## Diltiazem

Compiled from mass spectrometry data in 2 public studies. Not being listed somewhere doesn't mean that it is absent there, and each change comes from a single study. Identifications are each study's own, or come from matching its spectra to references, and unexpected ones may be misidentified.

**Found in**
• blood serum (Homo sapiens): 1 study
• skin (Homo sapiens): 1 study
• soil (microbial community): 1 study